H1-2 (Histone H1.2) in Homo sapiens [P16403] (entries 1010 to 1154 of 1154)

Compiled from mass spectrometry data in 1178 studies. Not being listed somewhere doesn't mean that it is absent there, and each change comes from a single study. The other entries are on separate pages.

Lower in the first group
- human K562 chronic myeloid leukemia cells and their imatinib-resistant derivative ImR; imatinib-resistant ImR vs parental K562, both drug-free: 2.2-fold (n=4)
- human LNCaP prostate cancer cells vs human RWPE-1 benign prostate epithelial cells; LNCaP prostate cancer cells vs benign RWPE-1 cells, both in MEM: 1.7-fold (n=3)
- human LNCaP cells grown in charcoal-stripped serum medium; 10 nM R1881 vs ethanol vehicle: 1.7-fold (n=3)
- lung tissue of non-small cell lung cancer patients; lung tumor vs normal tumor-adjacent tissue: 2.9-fold (n=25)
- airway cells laser-microdissected from human lung tissue sections; fibrotic honeycomb airways vs non-fibrotic control airways: 2.8-fold (n=6)
- monocyte-derived myeloid cells from healthy human blood donors vs monocytes from healthy human blood donors; M2 macrophages vs monocytes: 2-fold (n=3)
- MM134 human lobular carcinoma cell xenograft tumours grown intraductally in mouse mammary glands; ovariectomy with vehicle vs intact mice with vehicle: 2.4-fold (n=5)
- human MCF10A cells; TGF-β1 (10 days) vs untreated: 1.5-fold (n=2)
- human MCF-7 breast cancer cells; FGF2 (24 h) vs control: 2.7-fold (n=3)
- human MDA-MB-231 breast cancer cells; palbociclib (7 days) vs DMSO, in serum-containing medium: 12-fold (n=2)
- human MDA-MB-231 breast cancer cells; palbociclib (7 days) vs DMSO, serum-free medium for the last 24 h: 6.4-fold (n=3)
- serum-free culture medium of human MDA-MB-231 breast cancer cells; palbociclib (7 days) vs DMSO: 1.7-fold (n=3)
- human MDA-MB-231 breast cancer cells; actinomycin D (18 h) vs untreated: 2.5-fold (n=5)
- human MDA-MB-231 triple-negative breast cancer cells; TR-57 (150 nM, 48 h) vs DMSO vehicle: 2.3-fold (n=11)
- human MDA-MB-435 cells; CPYPP (10 µM, 24 h) vs untreated: 1.6-fold (n=2)
- human MEL202 uveal melanoma cells with SF3B1 R625G mutation; talazoparib (50 nM, 48 h) vs DMSO: 1.5-fold (n=3)
- human MEL202 R625G-DEG (SF3B1 revertant, degron knock-in) uveal melanoma cells; talazoparib (50 nM, 48 h) vs DMSO: 1.4-fold (n=2)
- WHO grade I meningioma tumour tissue from patients; formalin-fixed paraffin-embedded vs fresh frozen preservation: 2.9-fold (n=8)
- human MIA PaCa-2 pancreatic cancer cells; P3H1 siRNA vs control siRNA: 4.1-fold (n=3)
- extracellular vesicles secreted by human MOLM-14 acute myeloid leukemia cells; 10 nM crenolanib plus 50 nM HPI-1 vs DMSO control: 1.3-fold (n=3)
- surface proteins of human monocyte-derived macrophages differentiated in culture from CD14+ blood monocytes; interferon gamma (M1 polarisation) vs M-CSF-only control: 1.5-fold (n=2)
- surface proteins of human monocyte-derived macrophages differentiated in culture from CD14+ blood monocytes; interleukin-4 (M2a polarisation) vs M-CSF-only control: 1.9-fold (n=2)
- primary human myotubes differentiated in culture from skeletal muscle myoblasts in serum-free medium; IGF1 supplementation vs none, day 3 of differentiation: 1.7-fold (n=4)
- primary human myotubes differentiated in culture from skeletal muscle myoblasts in serum-free medium; IGF1 supplementation vs none, day 5 of differentiation: 2-fold (n=4)
- primary human myotubes differentiated in culture from skeletal muscle myoblasts in serum-free medium; IGF1 supplementation vs none, day 7 of differentiation: 1.7-fold (n=4)
- primary human myotubes differentiated in culture from skeletal muscle myoblasts in serum-free medium; IGF1 supplementation vs none, day 8 of differentiation: 1.7-fold (n=4); this study has 3 more such comparisons
- conditioned medium of immortalized Duchenne muscular dystrophy human myotubes; SETDB1 knockdown vs control siRNA, both with TGFb1: 4.3-fold (n=3)
- conditioned medium of immortalized Duchenne muscular dystrophy human myotubes; TGFb1 (20 ng/ml, 5 h) vs untreated, both with SETDB1 knockdown: 6.7-fold (n=3)
- human PANC-1 pancreatic cancer cells; RMC-7977 (168 h) vs DMSO: 3.2-fold (n=3)
- human PaTu-8902 pancreatic cancer cells; 500 nM brequinar (24 h) vs DMSO: 1.7-fold (n=3)
- human PaTu-8902 pancreatic cancer cells; 5 uM brequinar (24 h) vs DMSO: 3.3-fold (n=3)
- human PaTu-8902 pancreatic cancer cells; 500 nM brequinar (7 days) vs DMSO: 2.8-fold (n=3)
- human PaTu-8902 pancreatic cancer cells; 5 uM brequinar (7 days) vs DMSO: 5.7-fold (n=3)
- human PC3 prostate cancer cells vs human RWPE-1 benign prostate epithelial cells; PC3 prostate cancer cells vs benign RWPE-1 cells, both in MEM: 2.3-fold (n=3)
- orthotopic tumours from human LNCaP prostate cancer cells grown in the prostate of male nude mice; castration-resistant LNCaP-AI vs hormone-naive LNCaP tumours: 2.4-fold (n=3)
- human PSN1 pancreatic cancer cells; JNJ-64619178 plus indisulam (96 h) vs DMSO: 1.9-fold (n=8)
- human induced pluripotent stem cell-derived retinal pigment epithelium monolayers; 12 h after enzymatic dissociation vs undissociated monolayer: 1.5-fold (n=3)
- human induced pluripotent stem cell-derived retinal pigment epithelium monolayers; 48 h after enzymatic dissociation vs undissociated monolayer: 1.4-fold (n=3)
- human RPE1 cells arrested in G1 with palbociclib; palbociclib 6 days vs 2 days: 1.9-fold (n=3)
- human RPE1 cells arrested in G1 with palbociclib; palbociclib alone (enlarged) vs palbociclib plus Torin1 for 6 days: 2.1-fold (n=3)
- human RPE1 cells arrested in G1 with palbociclib; enlarged cells vs contact-inhibited cells, both in palbociclib for 6 days: 2.2-fold (n=3)
- human RPTEC/TERT1 renal proximal tubular epithelial cells; FLCN knockout vs FLCN wild-type: 1.6-fold (n=3)
- human SH-SY5Y neuroblastoma cells infected with Trypanosoma cruzi; ST8Sia2 siRNA silencing vs transfection reagent alone, both infected with T. cruzi: 2.6-fold (n=3)
- human SH-SY5Y neuroblastoma cells; retinoic acid in 10% FBS for 6 days vs undifferentiated: 2.2-fold (n=3)
- human SH-SY5Y neuroblastoma cells; retinoic acid then retinoic acid plus TPA in 10% FBS for 6 days vs undifferentiated: 2.3-fold (n=3)
- human SH-SY5Y neuroblastoma cells; retinoic acid in 3% FBS for 6 days vs undifferentiated: 1.9-fold (n=3)
- human SH-SY5Y neuroblastoma cells; retinoic acid then retinoic acid plus TPA in 3% FBS for 6 days vs undifferentiated: 2-fold (n=3)
- human SH-SY5Y neuroblastoma cells; differentiation for 10 days vs undifferentiated, wild type: 4.1-fold (n=3)
- human SW480 colorectal cancer cells; miR-497-5p mimic vs negative control mimic: 1.9-fold (n=3)
- human SW620 colorectal cancer cells; oxaliplatin vs untreated, both with OGT knockdown: 1.7-fold (n=3)
- human SW620 colorectal adenocarcinoma cells; Pladienolide B (1.5 nM, 48 h) vs untreated: 2.7-fold (n=3)
- formalin-fixed paraffin-embedded testis biopsies from men with azoospermia; Sertoli cell only syndrome vs obstructive azoospermia with normal spermatogenesis: 2.5-fold (n=9)
- human TOV-112D ovarian cancer cells treated with transfection reagent; tRNALeu(TAA) transfection vs no tRNA, both with 100 nM camptothecin: 1.7-fold (n=3)
- human U251 glioblastoma cells under continuous temozolomide treatment; temozolomide for 3 days vs untreated: 1.6-fold (n=5)
- human U251 glioblastoma cells under continuous temozolomide treatment; temozolomide for 6 days vs untreated: 3.5-fold (n=5)
- human U251 glioblastoma cells under continuous temozolomide treatment; temozolomide for 10 days vs untreated: 2-fold (n=5)
- human U251 glioblastoma cells under continuous temozolomide treatment; temozolomide for 13 days vs untreated: 1.7-fold (n=5)
- human umbilical vein endothelial cells (HUVEC) cultured under flow or static conditions; oscillatory shear stress vs static: 1.8-fold (n=4)
- human UM-Chor1 chordoma cells expressing Cas9; TBXT-inhibiting DARPin D4 vs control DARPin E3_5, both with non-targeting sgRNA: 1.9-fold (n=3)
- human UM-Chor1 chordoma cells expressing Cas9; TBXT-inhibiting DARPin D4 vs control DARPin E3_5, both with IGFBP3 knockout: 2.2-fold (n=3)
- decalcified lumbar vertebral cancellous bone from human cadavers; osteoblastic vs osteolytic prostate cancer bone metastasis: 5.4-fold (n=14)
- human VL-17A cells (HepG2 derivative overexpressing alcohol dehydrogenase and CYP2E1); 100 mM ethanol for 48 h vs untreated: 1.6-fold (n=5)
- human WI-38 fibroblast cells; aging vs control: 20-fold
- human WPMY-1 prostate stromal cells; miR-141 overexpression vs scrambled control: 2.2-fold (n=3)

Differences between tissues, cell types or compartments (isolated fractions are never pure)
- Homo sapiens; blood outgrowth endothelial cells vs umbilical vein endothelial cells, both untreated: 2.5-fold lower (n=3)
- Homo sapiens culture medium; CAF secretome vs colorectal cancer cell secretome: 1.6-fold lower (n=9)
- Homo sapiens; cancer-associated fibroblasts vs cancer cell lines: 3-fold lower (n=3)
- Homo sapiens CD4+ T cells; nucleus vs cytosol, resting cells: 30-fold higher (n=3)
- cortical brain tissue of healthy adult humans; isolated cerebral vessels vs bulk cortical tissue: 2.4-fold higher (n=4)
- microdissected layers of human developing neocortex; cortical plate vs ventricular zone: 2.2-fold lower (n=4, technical repeats)
- Homo sapiens cultured cells; nucleus vs cytoplasm in mock-infected cells: 290-fold higher (n=4)
- Homo sapiens; cultured fibroblasts vs cultured keratinocytes: 8.9-fold lower (n=5)
- Homo sapiens; embryonic stem cells vs foreskin fibroblasts: 2.2-fold higher (n=3)
- laser-microdissected epithelial cells from human fallopian tube lesions and high-grade serous carcinoma; FOXJ1-positive vs FOXJ1-negative epithelium: 3-fold lower (n=25)
- Homo sapiens; fibroblasts vs embryonic stem cells: 1.9-fold higher (n=3)
- Homo sapiens; fibroblasts vs iPSCs: 1.7-fold higher (n=3)
- Homo sapiens; foreskin fibroblasts vs H9 embryonic stem cells: 1.6-fold lower (n=3)
- Homo sapiens; foreskin fibroblasts vs HS980 embryonic stem cells: 1.4-fold lower (n=3)
- Homo sapiens foreskin fibroblasts; nuclear vs cytoplasmic fraction, mock-infected: 230-fold higher (n=3)
- Homo sapiens; tumor cell regions vs cancer-associated fibroblast regions: 8.6-fold lower (n=3)
- Homo sapiens plasma membrane; HBMEC/ciB vs hCMEC/D3 plasma membrane: 1.6-fold lower (n=3)
- Homo sapiens; immortalized HCMEC/D3 cells vs primary HBMVEC: 5.1-fold higher (n=3)
- Homo sapiens HEK293F cells; nuclear fraction vs cytoplasmic fraction: 23-fold higher (n=4)
- human HEK293T cells expressing cleavable epitope-tagged REEP5; microsomes vs cell lysate: 3.7-fold higher (n=3)
- Homo sapiens; hepatic stellate cells vs hepatocytes: 4-fold lower (n=3)
- Homo sapiens; HLE cells vs PH5CH hepatocytes: 3.5-fold lower (n=3)
- Homo sapiens; HT-29 cells vs iPSCs: 2-fold higher (n=3)
- Homo sapiens; HUVECs vs iPSCs: 4.8-fold lower (n=3)
- extracellular vesicles from conditioned medium of human Jurkat cells; 100,000 g pellet vs 10,000 g pellet: 130-fold higher (n=3)
- sorted cells of the IDH1-mutant astrocytoma-derived line LGG275 after growth factor withdrawal; CD44-negative GLAST-negative oligodendrocyte-like cells vs CD44-positive GLAST-positive astrocyte-like cells: 2.2-fold higher (n=3)
- extracellular vesicles from human MDA-MB-231 breast cancer cells; MoVes vs small EVs: 96-fold lower (n=3)
- human neural stem cells; nucleus vs whole cell input: 1.7-fold higher (n=4)
- human neural stem cells; nucleus vs cytosol: 4.5-fold higher (n=4)
- Homo sapiens; hSYN1::dTomato+ neurons vs SOX2::EGFP+ progenitors at day 60: 1.7-fold lower (n=3)
- Homo sapiens; hSYN1::dTomato+ neurons vs SOX2::EGFP+ progenitors at day 90: 1.6-fold lower (n=3)
- Homo sapiens; hSYN1::dTomato+ neurons vs SOX2::EGFP+ progenitors at day 120: 1.6-fold lower (n=3)
- Homo sapiens; ductal organoids vs exocrine tissue: 7.5-fold lower (n=2)
- Homo sapiens; islets vs exocrine tissue, non-pregnant: 1.6-fold lower (n=6)
- Homo sapiens; PC3 vs 22RV1 cells, both vehicle controls in full medium: 4-fold lower (n=2)
- Homo sapiens; red blood cells vs dermal interstitial fluid: 2.9-fold higher (n=5)
- Homo sapiens; RKO cells vs iPSCs: 2.5-fold higher (n=3)
- formalin-fixed paraffin-embedded mid-gestation human fetal brain tissue (14-16 gestational weeks); spinal cord vs cerebral cortex: 3.3-fold lower (n=6)
- human SW480 colorectal cancer cells; small extracellular vesicles vs cell lysate: 22-fold lower (n=3)
- human SW480 colorectal cancer cells; large extracellular vesicles vs cell lysate: 33-fold lower (n=3)
- human SW480 colorectal cancer cells; small membrane-bound remnants vs cell lysate: 5.4-fold higher (n=3)
- human SW620 colorectal cancer cells; small membrane-bound remnants vs cell lysate: 7.9-fold lower (n=3)
- laser-microdissected formalin-fixed post-mortem human brain tissue; white matter vs cortex in control brain: 3.7-fold higher (n=3)

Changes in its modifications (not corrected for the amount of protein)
- K148 ubiquitination (GlyGly-Lys) (P16403): human A549-ACE2 cells; SARS-CoV-2 infection (24 h) vs mock: 5.9-fold lower (n=4)
- K168 acetylation (P16403): human HAP1 cells; MS-275 (3 µM, 24 h) vs untreated: 2.4-fold higher (n=3)
- K17 acetylation (P16403): human HAP1 cells; MS-275 (3 µM, 24 h) vs untreated: 1.7-fold higher (n=3)
- K17 ubiquitylation (GlyGly on lysine) (P16403): left atrial appendage tissue of patients undergoing cardiac valve surgery; atrial fibrillation vs sinus rhythm: 5.3-fold higher (n=3)
- K191 acetylation (P16403): human HAP1 cells; MS-275 (3 µM, 24 h) vs untreated: 2.3-fold higher (n=3)
- S2 phosphorylation (P16403): human BE(2)-C MYCN-amplified neuroblastoma cells; MitoQ vs untreated: 11-fold higher (n=3)
- S2 phosphorylation (P16403): human HMEC-1 microvascular endothelial cells; calcium ionophore-derived EVs (30 min) vs PBS: 2.2-fold higher (n=3)
- S2 phosphorylation (P16403): human liver cancer cells; PIM3 overexpression vs control: 2.6-fold higher (n=3)
- S2 phosphorylation (P16403): human MM.1S multiple myeloma cells; z-VAD-FMK added to carfilzomib vs carfilzomib alone: 1.6-fold lower (n=3)
- S2 phosphorylation (P16403): human OE19 oesophageal adenocarcinoma cells; lapatinib (24 h) vs DMSO: 3.1-fold higher (n=3)
- S2 phosphorylation (P16403): human U2OS osteosarcoma cells; ionizing irradiation vs untreated, RNA-Bee lysis: 2.2-fold higher (n=3)
- S36 phosphorylation (P16403): human 5637 bladder cancer cells; hypoxia and glucose deprivation vs normoxia and glucose-replete: 2.1-fold lower (n=3)
- S36 phosphorylation (P16403): human HCT116 cells; Salmonella infection (2 h) vs uninfected: 2.1-fold lower (n=3)
- S36 phosphorylation (P16403): human HCT116 cells; Salmonella infection for 2 h vs 30 min: 1.8-fold lower (n=3)
- S36 phosphorylation (P16403): left ventricle myocardium of adult humans; advanced heart failure vs non-failing control: 2-fold higher (n=8)
- S36 phosphorylation (P16403): human MM.1S multiple myeloma cells; 18 nM carfilzomib (24 h) vs DMSO: 8.3-fold higher (n=3)
- S36 phosphorylation (P16403): human OVCAR-8 ovarian cancer cells; brigatinib (2.5 µM, 24 h) vs untreated: 1.4-fold lower (n=3)
- S36 phosphorylation (P16403): human retinal pigment epithelial cells; USP7 inhibitor (2 h) vs untreated: 2.5-fold higher (n=3)
- S36 phosphorylation (P16403): human retinal pigment epithelial cells; USP7 inhibitor (4 h) vs untreated: 2.7-fold higher (n=2)
- S36 phosphorylation (P16403): human retinal pigment epithelial cells; okadaic acid vs untreated: 1.5-fold higher (n=3)
- S36 phosphorylation (P16403): human pluripotent stem cells differentiating into cerebral organoids; 8 days vs 0 min of differentiation: 1.7-fold higher (n=4)
- T146 phosphorylation (P16403): human BL-2 Burkitt lymphoma cells; 30 min anti-IgM stimulation vs unstimulated, both with DMSO solvent: 1.8-fold lower (n=2)
- T146 phosphorylation (P16403): human NCI-H358 lung cancer cells; MRTX1257 (24 h) vs DMSO: 3.1-fold lower (n=4)
- T146 phosphorylation (P16403): human Jurkat T cells; activation for 15 min vs unstimulated: 3-fold lower (n=3)
- T146 phosphorylation (P16403): human Jurkat T cells; activation for 6 h vs unstimulated: 3.6-fold higher (n=3)
- T146 phosphorylation (P16403): human MIA PaCa-2 pancreatic cancer cells; MRTX1257 (24 h) vs DMSO: 3.4-fold lower (n=4)
- T146 phosphorylation (P16403): human PANC-1 pancreatic carcinoma cells; vvDD-IL2 vaccinia virus infection vs mock: 2.2-fold lower (n=4)
- T146 phosphorylation (P16403): human retinal pigment epithelial cells; USP7 inhibitor (2 h) vs untreated: 1.5-fold lower (n=3)
- T146 phosphorylation (P16403): human retinal pigment epithelial cells; USP7 inhibitor (4 h) vs untreated: 1.5-fold lower (n=2)
- T146 phosphorylation (P16403): human retinal pigment epithelial cells; okadaic acid vs untreated: 2.5-fold lower (n=3)
- T146 phosphorylation (P16403): human pluripotent stem cells differentiating into cerebral organoids; 8 days vs 0 min of differentiation: 1.4-fold higher (n=4)
- T146 phosphorylation (P16403): human SW837 colorectal cancer cells; MRTX1257 (24 h) vs DMSO: 1.4-fold lower (n=4)
- T167 phosphorylation (P16403): human PANC-1 pancreatic carcinoma cells; vvDD-IL2 vaccinia virus infection vs mock: 3.2-fold lower (n=4)
- T31 phosphorylation (P16403): human iPSC-derived alveolar epithelial type 2 cells carrying doxycycline-inducible KRAS G12D; doxycycline-induced KRAS G12D vs vehicle: 1.3-fold lower (n=4)
- T31 phosphorylation (P16403): human retinal pigment epithelial cells; USP7 inhibitor (2 h) vs untreated: 1.4-fold lower (n=3)
- T31 phosphorylation (P16403): human retinal pigment epithelial cells; USP7 inhibitor (4 h) vs untreated: 1.6-fold lower (n=2)
- T31 phosphorylation (P16403): human retinal pigment epithelial cells; okadaic acid vs untreated: 3-fold lower (n=3)
- T45 phosphorylation (P16403): human OVCAR-8 ovarian cancer cells; brigatinib (2.5 µM, 24 h) vs untreated: 1.4-fold lower (n=3)